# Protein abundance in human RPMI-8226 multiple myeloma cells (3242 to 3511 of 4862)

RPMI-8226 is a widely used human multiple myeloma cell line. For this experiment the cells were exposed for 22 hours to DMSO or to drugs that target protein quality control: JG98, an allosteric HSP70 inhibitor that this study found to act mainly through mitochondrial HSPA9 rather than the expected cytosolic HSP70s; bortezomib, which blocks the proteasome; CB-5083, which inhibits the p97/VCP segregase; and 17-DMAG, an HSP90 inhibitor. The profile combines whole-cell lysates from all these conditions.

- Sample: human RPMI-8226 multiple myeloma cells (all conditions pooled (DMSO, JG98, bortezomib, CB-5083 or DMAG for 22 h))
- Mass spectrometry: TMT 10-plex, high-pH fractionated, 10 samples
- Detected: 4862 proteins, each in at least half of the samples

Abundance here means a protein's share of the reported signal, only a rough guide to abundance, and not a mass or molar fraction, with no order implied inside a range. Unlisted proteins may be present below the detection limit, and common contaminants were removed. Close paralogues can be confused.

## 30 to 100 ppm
- ABT1 (Activator of basal transcription 1) [Q9ULW3]
- ACP6 (Lysophosphatidic acid phosphatase type 6) [Q9NPH0]
- ACTR10 (Actin-related protein 10) [Q9NZ32]
- ACYP1 (Acylphosphatase-1) [P07311]
- ACYP2 (Acylphosphatase-2) [P14621]
- AGL (Glycogen debranching enzyme) [P35573]
- ALG13 (UDP-N-acetylglucosamine transferase subunit ALG13) [Q9NP73]
- AURKAIP1 (Small ribosomal subunit protein mS38) [Q9NWT8]
- BLNK (B-cell linker protein) [Q8WV28]
- BPHL (Serine hydrolase BPHL) [Q86WA6]
- BUB1 (Mitotic checkpoint serine/threonine-protein kinase BUB1) [O43683]
- CACTIN (Splicing factor Cactin) [Q8WUQ7]
- CCDC97 (Coiled-coil domain-containing protein 97) [Q96F63]
- CHCHD4 (Mitochondrial intermembrane space import and assembly protein 40) [Q8N4Q1]
- CIZ1 (Cip1-interacting zinc finger protein) [Q9ULV3]
- CNBP (CCHC-type zinc finger nucleic acid binding protein) [P62633]
- COG1 (Conserved oligomeric Golgi complex subunit 1) [Q8WTW3]
- COX6A1 (Cytochrome c oxidase subunit 6A1, mitochondrial) [P12074]
- CRTC2 (CREB-regulated transcription coactivator 2) [Q53ET0]
- CTDP1 (RNA polymerase II subunit A C-terminal domain phosphatase) [Q9Y5B0]
- CTSA (Lysosomal protective protein) [P10619]
- CTU2 (Cytoplasmic tRNA 2-thiolation protein 2) [Q2VPK5]
- DGLUCY (D-glutamate cyclase, mitochondrial) [Q7Z3D6]
- DLG1 (Disks large homolog 1) [Q12959]
- DNAAF10 (Dynein axonemal assembly factor 10) [Q96MX6]
- DTNA (Dystrobrevin alpha) [Q9Y4J8]
- EDEM3 (ER degradation-enhancing alpha-mannosidase-like protein 3) [Q9BZQ6]
- ELP3 (Elongator complex protein 3) [Q9H9T3]
- EXOC2 (Exocyst complex component 2) [Q96KP1]
- EXOC8 (Exocyst complex component 8) [Q8IYI6]
- EZH2 (Histone-lysine N-methyltransferase EZH2) [Q15910]
- FPGS (Folylpolyglutamate synthase, mitochondrial) [Q05932]
- FUNDC2 (FUN14 domain-containing protein 2) [Q9BWH2]
- GALK2 (N-acetylgalactosamine kinase) [Q01415]
- GATC (Glutamyl-tRNA(Gln) amidotransferase subunit C, mitochondrial) [O43716]
- GGA1 (ADP-ribosylation factor-binding protein GGA1) [Q9UJY5]
- GNB4 (Guanine nucleotide-binding protein subunit beta-4) [Q9HAV0]
- GNPAT (Dihydroxyacetone phosphate acyltransferase) [O15228]
- GPX4 (Phospholipid hydroperoxide glutathione peroxidase GPX4) [P36969]
- GTPBP10 (GTP-binding protein 10) [A4D1E9]
- HINT2 (Adenosine 5'-monophosphoramidase HINT2) [Q9BX68]
- HPF1 (Histone PARylation factor 1) [Q9NWY4]
- HSD17B11 (Estradiol 17-beta-dehydrogenase 11) [Q8NBQ5]
- INTS14 (Integrator complex subunit 14) [Q96SY0]
- INTS7 (Integrator complex subunit 7) [Q9NVH2]
- IRAG2 (Inositol 1,4,5-triphosphate receptor associated 2) [Q12912]
- ITPR3 (Inositol 1,4,5-trisphosphate-gated calcium channel ITPR3) [Q14573]
- JUNB (Transcription factor JunB) [P17275]
- KIAA0930 (Uncharacterized protein KIAA0930) [Q6ICG6]
- KIF3B (Kinesin-like protein KIF3B) [O15066]
- KNTC1 (Kinetochore-associated protein 1) [P50748]
- KRAS (GTPase KRas) [P01116]
- LDLRAP1 (Low density lipoprotein receptor adapter protein 1) [Q5SW96]
- LYPLAL1 (Lysophospholipase-like protein 1) [Q5VWZ2]
- METTL5 (rRNA N(6)-adenosine-methyltransferase METTL5) [Q9NRN9]
- MGST3 (Glutathione S-transferase 3, mitochondrial) [O14880]
- MOCS2 (Molybdopterin synthase sulfur carrier subunit) [O96033]
- MRPL42 (Large ribosomal subunit protein mL42) [Q9Y6G3]
- MRPS11 (Small ribosomal subunit protein uS11m) [P82912]
- MRPS14 (Small ribosomal subunit protein uS14m) [O60783]
- MRPS28 (Small ribosomal subunit protein bS1m) [Q9Y2Q9]
- MTO1 (5-taurinomethyluridine-[tRNA] synthase subunit MTO1, mitochondrial) [Q9Y2Z2]
- MYO1C (Unconventional myosin-Ic) [O00159]
- NCBP3 (Nuclear cap-binding protein subunit 3) [Q53F19]
- NEK9 (Serine/threonine-protein kinase Nek9) [Q8TD19]
- NFKBIE (NF-kappa-B inhibitor epsilon) [O00221]
- NIPBL (Nipped-B-like protein) [Q6KC79]
- NME7 (Nucleoside diphosphate kinase homolog 7) [Q9Y5B8]
- NSL1 (Kinetochore-associated protein NSL1 homolog) [Q96IY1]
- NUDT1 (Oxidized purine nucleoside triphosphate hydrolase) [P36639]
- PLAUR (Urokinase plasminogen activator surface receptor) [Q03405]
- PLGRKT (Plasminogen receptor (KT)) [Q9HBL7]
- PMS2 (Mismatch repair endonuclease PMS2) [P54278]
- POFUT1 (GDP-fucose protein O-fucosyltransferase 1) [Q9H488]
- POM121/POM121C (Nuclear envelope pore membrane protein POM 121) [Q96HA1]
- PPM1B (Protein phosphatase 1B) [O75688]
- PRUNE1 (Exopolyphosphatase PRUNE1) [Q86TP1]
- PTRH1 (Peptidyl-tRNA hydrolase) [Q86Y79]
- PUM2 (Pumilio homolog 2) [Q8TB72]
- RBM47 (RNA-binding protein 47) [A0AV96]
- RNASEH2B (Ribonuclease H2 subunit B) [Q5TBB1]
- RPP25 (Ribonuclease P protein subunit p25) [Q9BUL9]
- RXRB (Retinoic acid receptor RXR-beta) [P28702]
- SEC61G (Protein transport protein Sec61 subunit gamma) [P60059]
- SELENOT (Thioredoxin reductase-like selenoprotein T) [P62341]
- SETD1A (Histone-lysine N-methyltransferase SETD1A) [O15047]
- SLC12A9 (Solute carrier family 12 member 9) [Q9BXP2]
- SMC6 (Structural maintenance of chromosomes protein 6) [Q96SB8]
- SNAPIN (SNARE-associated protein Snapin) [O95295]
- SNX15 (Sorting nexin-15) [Q9NRS6]
- SPAG7 (Sperm-associated antigen 7) [O75391]
- SPC25 (Kinetochore protein Spc25) [Q9HBM1]
- SUGP2 (SURP and G-patch domain-containing protein 2) [Q8IX01]
- TAPBPL (Tapasin-related protein) [Q9BX59]
- TMEM161A (Transmembrane protein 161A) [Q9NX61]
- TMX3 (Protein disulfide-isomerase TMX3) [Q96JJ7]
- TP53RK (EKC/KEOPS complex subunit TP53RK) [Q96S44]
- TRIP11 (Thyroid receptor-interacting protein 11) [Q15643]
- TRMT5 (tRNA (guanine(37)-N(1))-methyltransferase) [Q32P41]
- UACA (Uveal autoantigen with coiled-coil domains and ankyrin repeats) [Q9BZF9]
- UHRF2 (E3 ubiquitin-protein ligase UHRF2) [Q96PU4]
- URB1 (Nucleolar pre-ribosomal-associated protein 1) [O60287]
- WDR18 (WD repeat-containing protein 18) [Q9BV38]
- WDR55 (WD repeat-containing protein 55) [Q9H6Y2]
- WFS1 (Wolframin) [O76024]
- YIPF3 (Protein YIPF3) [Q9GZM5]
- ZBTB21 (Zinc finger and BTB domain-containing protein 21) [Q9ULJ3]
- ZC3H13 (Zinc finger CCCH domain-containing protein 13) [Q5T200]
- ZNF787 (Zinc finger protein 787) [Q6DD87]

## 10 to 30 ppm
- ACSL5 (Long-chain-fatty-acid--CoA ligase 5) [Q9ULC5]
- ACSM3 (Acyl-coenzyme A synthetase ACSM3, mitochondrial) [Q53FZ2]
- ACTR1B (Beta-centractin) [P42025]
- ADO (2-aminoethanethiol dioxygenase) [Q96SZ5]
- AGO2 (Protein argonaute-2) [Q9UKV8]
- AK6 (Adenylate kinase isoenzyme 6) [Q9Y3D8]
- AKAP11 (A-kinase anchor protein 11) [Q9UKA4]
- AKT1S1 (Proline-rich AKT1 substrate 1) [Q96B36]
- ALG1 (Chitobiosyldiphosphodolichol beta-mannosyltransferase) [Q9BT22]
- AMPD2 (AMP deaminase 2) [Q01433]
- ANAPC1 (Anaphase-promoting complex subunit 1) [Q9H1A4]
- ANKFY1 (Rabankyrin-5) [Q9P2R3]
- AP2S1 (AP-2 complex subunit sigma) [P53680]
- APOBEC3G (DNA dC->dU-editing enzyme APOBEC-3G) [Q9HC16]
- ARHGEF12 (Rho guanine nucleotide exchange factor 12) [Q9NZN5]
- ARMC10 (Armadillo repeat-containing protein 10) [Q8N2F6]
- ASCC2 (Activating signal cointegrator 1 complex subunit 2) [Q9H1I8]
- B4GALT3 (Beta-1,4-galactosyltransferase 3) [O60512]
- BIRC5 (Baculoviral IAP repeat-containing protein 5) [O15392]
- C11orf98 (Uncharacterized protein C11orf98) [E9PRG8]
- C1orf50 (Uncharacterized protein C1orf50) [Q9BV19]
- C2CD5 (C2 domain-containing protein 5) [Q86YS7]
- C2orf49 (Ashwin) [Q9BVC5]
- CAMK2G (Calcium/calmodulin-dependent protein kinase type II subunit gamma) [Q13555]
- CCDC88A (Girdin) [Q3V6T2]
- CCNA2 (Cyclin-A2) [P20248]
- CEP128 (Centrosomal protein of 128 kDa) [Q6ZU80]
- COBLL1 (Cordon-bleu protein-like 1) [Q53SF7]
- COG2 (Conserved oligomeric Golgi complex subunit 2) [Q14746]
- COX20 (Cytochrome c oxidase assembly protein COX20, mitochondrial) [Q5RI15]
- CTH (Cystathionine gamma-lyase) [P32929]
- CWC15 (Spliceosome-associated protein CWC15 homolog) [Q9P013]
- CWC22 (Pre-mRNA-splicing factor CWC22 homolog) [Q9HCG8]
- DBT (Lipoamide acyltransferase component of branched-chain alpha-keto acid dehydrogenase complex, mitochondrial) [P11182]
- DCTN3 (Dynactin subunit 3) [O75935]
- DCTN5 (Dynactin subunit 5) [Q9BTE1]
- DDX55 (ATP-dependent RNA helicase DDX55) [Q8NHQ9]
- DNAJB4 (DnaJ homolog subfamily B member 4) [Q9UDY4]
- DPH2 (2-(3-amino-3-carboxypropyl)histidine synthase subunit 2) [Q9BQC3]
- DSN1 (Kinetochore-associated protein DSN1 homolog) [Q9H410]
- DUS2 (tRNA-dihydrouridine(20) synthase [NAD(P)+]-like) [Q9NX74]
- EEF2KMT (Protein-lysine N-methyltransferase EEF2KMT) [Q96G04]
- EIF4E2 (Eukaryotic translation initiation factor 4E type 2) [O60573]
- ELF1 (ETS-related transcription factor Elf-1) [P32519]
- EML2 (Echinoderm microtubule-associated protein-like 2) [O95834]
- ERCC4 (DNA repair endonuclease XPF) [Q92889]
- ERLIN1 (Erlin-1) [O75477]
- EXOC4 (Exocyst complex component 4) [Q96A65]
- FBXO3 (F-box only protein 3) [Q9UK99]
- FDX1 (Adrenodoxin, mitochondrial) [P10109]
- GAMT (Guanidinoacetate N-methyltransferase) [Q14353]
- GEMIN2 (Gem-associated protein 2) [O14893]
- GEMIN7 (Gem-associated protein 7) [Q9H840]
- GGH (Gamma-glutamyl hydrolase) [Q92820]
- GRK2 (Beta-adrenergic receptor kinase 1) [P25098]
- GSK3A (Glycogen synthase kinase-3 alpha) [P49840]
- GTF3C2 (General transcription factor 3C polypeptide 2) [Q8WUA4]
- HIP1R (Huntingtin-interacting protein 1-related protein) [O75146]
- HSPB8 (Heat shock protein beta-8) [Q9UJY1]
- IFIT5 (Interferon-induced protein with tetratricopeptide repeats 5) [Q13325]
- ISG20L2 (Interferon-stimulated 20 kDa exonuclease-like 2) [Q9H9L3]
- KAT8 (Histone acetyltransferase KAT8) [Q9H7Z6]
- KDM5C (Lysine-specific demethylase 5C) [P41229]
- KTI12 (Protein KTI12 homolog) [Q96EK9]
- LCMT1 (Leucine carboxyl methyltransferase 1) [Q9UIC8]
- LRRCC1 (Leucine-rich repeat and coiled-coil domain-containing protein 1) [Q9C099]
- LXN (Latexin) [Q9BS40]
- MALSU1 (Mitochondrial assembly of ribosomal large subunit protein 1) [Q96EH3]
- MAN2C1 (Alpha-mannosidase 2C1) [Q9NTJ4]
- MAP4K1 (Mitogen-activated protein kinase kinase kinase kinase 1) [Q92918]
- MARS2 (Methionine--tRNA ligase, mitochondrial) [Q96GW9]
- MED23 (Mediator of RNA polymerase II transcription subunit 23) [Q9ULK4]
- MIF4GD (MIF4G domain-containing protein) [A9UHW6]
- MINDY1 (Ubiquitin carboxyl-terminal hydrolase MINDY-1) [Q8N5J2]
- MIS12 (Protein MIS12 homolog) [Q9H081]
- MRPL33 (Large ribosomal subunit protein bL33m) [O75394]
- MTPAP (Poly(A) RNA polymerase, mitochondrial) [Q9NVV4]
- NAA35 (N-alpha-acetyltransferase 35, NatC auxiliary subunit) [Q5VZE5]
- NARS2 (Asparaginyl-tRNA synthetase) [Q96I59]
- NCAPH2 (Condensin-2 complex subunit H2) [Q6IBW4]
- NCDN (Neurochondrin) [Q9UBB6]
- NFATC2IP (NFATC2-interacting protein) [Q8NCF5]
- NFKBIB (NF-kappa-B inhibitor beta) [Q15653]
- NIP7 (60S ribosome subunit biogenesis protein NIP7 homolog) [Q9Y221]
- NPC1 (NPC intracellular cholesterol transporter 1) [O15118]
- NSUN6 (tRNA (cytosine(72)-C(5))-methyltransferase NSUN6) [Q8TEA1]
- NT5DC1 (5'-nucleotidase domain-containing protein 1) [Q5TFE4]
- NTHL1 (Endonuclease III-like protein 1) [P78549]
- OCIAD2 (OCIA domain-containing protein 2) [Q56VL3]
- OXA1L (Mitochondrial inner membrane protein OXA1L) [Q15070]
- PAFAH1B2 (Platelet-activating factor acetylhydrolase IB subunit alpha2) [P68402]
- PAPOLA (Poly(A) polymerase alpha) [P51003]
- PAWR (PRKC apoptosis WT1 regulator protein) [Q96IZ0]
- PCBD2 (Pterin-4-alpha-carbinolamine dehydratase 2) [Q9H0N5]
- PDCL3 (Phosducin-like protein 3) [Q9H2J4]
- PDLIM5 (PDZ and LIM domain protein 5) [Q96HC4]
- PGGT1B (Geranylgeranyl transferase type-1 subunit beta) [P53609]
- PJA2 (E3 ubiquitin-protein ligase Praja-2) [O43164]
- PKN1 (Serine/threonine-protein kinase N1) [Q16512]
- PLXNB2 (Plexin-B2) [O15031]
- POGLUT1 (Protein O-glucosyltransferase 1) [Q8NBL1]
- POLR3D (DNA-directed RNA polymerase III subunit RPC4) [P05423]
- POLR3K (DNA-directed RNA polymerase III subunit RPC10) [Q9Y2Y1]
- PPCS (Phosphopantothenate--cysteine ligase) [Q9HAB8]
- PPP2R5A (Serine/threonine-protein phosphatase 2A 56 kDa regulatory subunit alpha isoform) [Q15172]
- PPP3R1 (Calcineurin subunit B type 1) [P63098]
- PRRC2B (Protein PRRC2B) [Q5JSZ5]
- PTMS (Parathymosin) [P20962]
- RAB11FIP1 (Rab11 family-interacting protein 1) [Q6WKZ4]
- RAD18 (E3 ubiquitin-protein ligase RAD18) [Q9NS91]
- RALB (Ras-related protein Ral-B) [P11234]
- RBM7 (RNA-binding protein 7) [Q9Y580]
- RER1 (Protein RER1) [O15258]
- RFX5 (DNA-binding protein RFX5) [P48382]
- RMND5A (E3 ubiquitin-protein transferase RMND5A) [Q9H871]
- RPF1 (Ribosome production factor 1) [Q9H9Y2]
- RWDD4 (RWD domain-containing protein 4) [Q6NW29]
- SAP30 (Histone deacetylase complex subunit SAP30) [O75446]
- SFXN4 (Sideroflexin-4) [Q6P4A7]
- SH2D3C (SH2 domain-containing protein 3C) [Q8N5H7]
- SIL1 (Nucleotide exchange factor SIL1) [Q9H173]
- SIRT1 (NAD-dependent protein deacetylase sirtuin-1) [Q96EB6]
- SLC38A10 (Solute carrier family 38 member 10) [Q9HBR0]
- SLC39A7 (Zinc transporter SLC39A7) [Q92504]
- SLMAP (Sarcolemmal membrane-associated protein) [Q14BN4]
- SMAD5 (Mothers against decapentaplegic homolog 5) [Q99717]
- SMG7 (Nonsense-mediated mRNA decay factor SMG7) [Q92540]
- SRBD1 (S1 RNA-binding domain-containing protein 1) [Q8N5C6]
- STARD7 (StAR-related lipid transfer protein 7, mitochondrial) [Q9NQZ5]
- SYTL1 (Synaptotagmin-like protein 1) [Q8IYJ3]
- TAF6 (Transcription initiation factor TFIID subunit 6) [P49848]
- TANC1 (Protein TANC1) [Q9C0D5]
- TFAP4 (Transcription factor AP-4) [Q01664]
- TFB2M (Dimethyladenosine transferase 2, mitochondrial) [Q9H5Q4]
- TMED5 (Transmembrane emp24 domain-containing protein 5) [Q9Y3A6]
- TMEM126A (Transmembrane protein 126A) [Q9H061]
- TMX4 (Thioredoxin-related transmembrane protein 4) [Q9H1E5]
- TNK2 (Activated CDC42 kinase 1) [Q07912]
- TOMM20 (Mitochondrial import receptor subunit TOM20 homolog) [Q15388]
- TOP3A (DNA topoisomerase 3-alpha) [Q13472]
- TRAFD1 (TRAF-type zinc finger domain-containing protein 1) [O14545]
- TRAM1 (Translocating chain-associated membrane protein 1) [Q15629]
- TRMT61A (tRNA (adenine(58)-N(1))-methyltransferase catalytic subunit TRMT61A) [Q96FX7]
- TSPAN13/TSPAN31 (Tetraspanin-13) [O95857]
- TSR3 (18S rRNA aminocarboxypropyltransferase) [Q9UJK0]
- TTC27 (Tetratricopeptide repeat protein 27) [Q6P3X3]
- TTF2 (Transcription termination factor 2) [Q9UNY4]
- TUBB2A (Tubulin beta-2A chain) [Q13885]
- UBE2E1 (Ubiquitin-conjugating enzyme E2 E1) [P51965]
- UBE2J1 (Ubiquitin-conjugating enzyme E2 J1) [Q9Y385]
- URB2 (Unhealthy ribosome biogenesis protein 2 homolog) [Q14146]
- USF1 (Upstream stimulatory factor 1) [P22415]
- USP47 (Ubiquitin carboxyl-terminal hydrolase 47) [Q96K76]
- VPS45 (Vacuolar protein sorting-associated protein 45) [Q9NRW7]
- VRK3 (Serine/threonine-protein kinase VRK3) [Q8IV63]
- VTI1B (Vesicle transport through interaction with t-SNAREs homolog 1B) [Q9UEU0]
- WDR26 (WD repeat-containing protein 26) [Q9H7D7]
- WDR75 (WD repeat-containing protein 75) [Q8IWA0]
- WIPI2 (WD repeat domain phosphoinositide-interacting protein 2) [Q9Y4P8]
- XRCC4 (DNA repair protein XRCC4) [Q13426]
- ZNHIT2 (Zinc finger HIT domain-containing protein 2) [Q9UHR6]